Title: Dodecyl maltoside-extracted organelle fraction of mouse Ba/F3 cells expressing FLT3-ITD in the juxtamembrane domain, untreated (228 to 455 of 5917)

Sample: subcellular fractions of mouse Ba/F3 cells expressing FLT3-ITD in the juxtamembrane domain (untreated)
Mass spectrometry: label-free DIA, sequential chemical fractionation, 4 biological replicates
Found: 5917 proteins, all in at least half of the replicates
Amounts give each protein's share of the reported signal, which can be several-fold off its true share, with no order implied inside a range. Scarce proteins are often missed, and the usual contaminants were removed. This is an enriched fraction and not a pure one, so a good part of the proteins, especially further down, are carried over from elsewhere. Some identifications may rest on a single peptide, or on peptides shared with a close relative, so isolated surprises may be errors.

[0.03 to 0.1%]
Gene	Known location
Acaa2	mitochondrion
Acad9	mitochondrion
Acadm	mitochondrion
Acadvl	mitochondrion
Acot13	cytoplasm and cytosol
Acsf2	mitochondrion
Adpgk	secreted
Agk	mitochondrion
Aldoa	cytoplasm and myofibril
Anxa2	secreted and extracellular space
Apmap	membrane
Apoo	mitochondrion and endoplasmic reticulum
Arl6ip5	endoplasmic reticulum and cell membrane
Atad1	mitochondrion and peroxisome
Atad3	
Atp5f1e	mitochondrion
Atp5md	
Atp5pb	mitochondrion
Atp6v0d1	membrane and lysosome
Bcat2	mitochondrion
Bcl2	mitochondrion and nucleus
Cbln4	secreted and synapse
Cd63	cell membrane and lysosome
Cdc42	cell membrane and midbody
Cers2	endoplasmic reticulum
Cfl1	nucleus and cytoplasm
Chchd2	nucleus and mitochondrion
Cisd1	mitochondrion
Clptm1	membrane
Cltc	cytoplasmic vesicle membrane and membrane
Clybl	mitochondrion
Cmtm7	membrane
Coa3	mitochondrion
Cyp20a1	membrane
Dap3	mitochondrion
Ddx39a	nucleus and cytoplasm
Ddx5	nucleus and nucleolus
Degs1	mitochondrion and endoplasmic reticulum
Dhrs7	endoplasmic reticulum
Dhx9	nucleus and nucleoplasm
Dnaja3	mitochondrion and cytoplasm
Dpm1	endoplasmic reticulum
Eef1a1	cytoplasm and nucleus
Eef2	cytoplasm and nucleus
Eif5a	cytoplasm and nucleus
Elavl1	cytoplasm and nucleus
Eno1	cytoplasm and cell membrane
Ermp1	endoplasmic reticulum
Etfdh	mitochondrion
Evi2b	membrane
Fads1	endoplasmic reticulum and mitochondrion
Fads2	endoplasmic reticulum
Faf2	cytoplasm and lipid droplet
Fut8	Golgi
Fxn	mitochondrion and cytoplasm
Gatd3a	
Gcsh	mitochondrion
Glg1	cell membrane and Golgi
Gnai3	cytoplasm and cell membrane
Gnb1	
Gng12	cell membrane
Gorasp2	Golgi and endoplasmic reticulum
Gpd2	mitochondrion
Gzmb	secreted and cytolytic granule
Hccs	mitochondrion and membrane
Hist1h1b	
Hk2	mitochondrion and cytoplasm
Hm13	endoplasmic reticulum and membrane
Hmox2	microsome membrane and endoplasmic reticulum
Hnrnpdl	nucleus and cytoplasm
Hnrnph1	nucleus and nucleoplasm
Hnrnpm	nucleus
Hnrnpul2	nucleus
Hsd17b10	mitochondrion
Hsd17b12	endoplasmic reticulum
Hsp90aa1	nucleus and cytoplasm
Hyou1	endoplasmic reticulum
Idh2	mitochondrion
Ifitm2	cell membrane and lysosome
Immt	mitochondrion
Impad1	
Itgb1	cell membrane and cell projection
Itgb2	cell membrane and membrane raft
Lamp1	lysosome and endosome membrane
Lamp2	lysosome and endosome membrane
Lamtor5	lysosome and cytoplasm
Lap3	cytoplasm
Ldha	cytoplasm
Lnpk	endoplasmic reticulum
Lpcat3	endoplasmic reticulum
Micos13	mitochondrion
Mif	secreted and cytoplasm
Mogs	endoplasmic reticulum
Mpdu1	membrane
Mrpl14	mitochondrion
Mrpl24	mitochondrion
Mrpl38	mitochondrion
Mrpl39	mitochondrion
Mrpl41	mitochondrion
Mrpl45	mitochondrion
Mrpl46	mitochondrion
Mrpl50	mitochondrion
Mrpl58	mitochondrion
Mrps15	mitochondrion
Mrps18a	mitochondrion
Mrps21	mitochondrion
Mrps22	mitochondrion
Mrps23	mitochondrion
Mrps27	cytoplasm and mitochondrion
Mrps28	mitochondrion
Mrps34	mitochondrion
Mrps6	mitochondrion
Mrps7	mitochondrion
Mrps9	mitochondrion
Mtch2	mitochondrion
Mtdh	endoplasmic reticulum and nucleus
Napa	cell membrane
Ncstn	membrane and cytoplasmic vesicle membrane
Ndufa12	mitochondrion
Ndufa13	mitochondrion and nucleus
Ndufa8	mitochondrion
Ndufab1	mitochondrion
Ndufb10	mitochondrion
Ndufb11	mitochondrion
Ndufb5	mitochondrion
Ndufs3	mitochondrion
Ndufs7	mitochondrion
Ndufs8	mitochondrion
Ndufv1	mitochondrion
Nfu1	mitochondrion and cytoplasm
Nnt	mitochondrion
Nolc1	nucleus and nucleolus
Nt5c3a	cytoplasm
Ogdh	mitochondrion and nucleus
Osbpl8	endoplasmic reticulum and nucleus
Pcbp1	nucleus and cytoplasm
Pcbp2	nucleus and cytoplasm
Pdia4	endoplasmic reticulum and melanosome
Pdk3	mitochondrion
Pgam1	
Pgk1	cytoplasm and cytosol
Pgrmc2	membrane and nucleus
Pitrm1	mitochondrion
Pmpca	mitochondrion
Ppa2	mitochondrion
Ppib	endoplasmic reticulum and melanosome
Ppif	mitochondrion
Praf2	endosome membrane
Prodh	mitochondrion
Ptbp1	nucleus
Ptrh2	mitochondrion
Pycr2	cytoplasm and mitochondrion
Rab10	cytoplasmic vesicle membrane and Golgi
Rab11b	recycling endosome membrane and cytoplasmic vesicle
Rab14	recycling endosome and early endosome membrane
Rab21	endoplasmic reticulum and Golgi
Rab27a	membrane and melanosome
Rab44	cell membrane
Rab5a	cell membrane and early endosome membrane
Rap1a	cell membrane and cell junction
Rap1b	cell membrane and cytoplasm
Rbm3	nucleus and cytoplasm
Rhog	cell membrane
Rpl15	cytoplasm
Rpl18a	cytoplasm
Rpl19	cytoplasm
Rpl21	cytoplasm and cytosol
Rpl22	cytoplasm
Rpl23a	cytoplasm and nucleus
Rpl24	cytoplasm
Rpl28	cytoplasm
Rpl3	nucleus and nucleolus
Rpl35	cytoplasm
Rpl8	cytoplasm
Rps10	cytoplasm and nucleus
Rps11	cytoplasm and nucleus
Rps15	cytoplasm
Rps15a	cytoplasm and nucleus
Rps16	cytoplasm and nucleus
Rps17	cytoplasm and nucleus
Rps2	cytoplasm and nucleus
Rps20	cytoplasm
Rps21	cytoplasm and cytosol
Rps24	cytoplasm and nucleus
Rps26	cytoplasm and cytosol
Rps4x	cytoplasm and nucleus
Rps5	cytoplasm and nucleus
Sdhc	mitochondrion
Sec22b	endoplasmic reticulum and Golgi
Sec61g	endoplasmic reticulum
Serbp1	cytoplasm and nucleus
Sfxn3	mitochondrion
Slc16a1	cell membrane and basolateral cell membrane
Slc25a1	mitochondrion
Slc25a10	mitochondrion
Slc2a1	cell membrane and photoreceptor inner segment
Slc35a4	Golgi
Snap23	cell membrane and synapse
Snd1	cytoplasm and nucleus
Snrpd2	cytoplasm and cytosol
Spcs2	endoplasmic reticulum
Spcs3	endoplasmic reticulum
Spp1	secreted
Srsf1	cytoplasm and nucleus
Srsf7	nucleus and cytoplasm
Ssb	nucleus
Ssr3	endoplasmic reticulum
Syncrip	nucleus and nucleoplasm
Tagln2	
Tardbp	nucleus and cytoplasm
Tm9sf4	membrane and Golgi
Tmem109	nucleus and endoplasmic reticulum
Tmem115	Golgi
Tmx1	endoplasmic reticulum and mitochondrion
Tomm20	mitochondrion
Tpi1	cytoplasm
Trim28	nucleus
Tsfm	mitochondrion
Tubb5	cytoplasm and cytoskeleton
Txn	nucleus and cytoplasm
Ube2j1	endoplasmic reticulum
Uqcrb	mitochondrion
Vamp5	cell membrane and endomembrane system
Vamp8	lysosome and late endosome membrane
Vma21	endoplasmic reticulum and cytoplasmic vesicle
Ywhae	nucleus and cytoplasm
Ywhaz	cytoplasm and melanosome
Zmpste24	endoplasmic reticulum and nucleus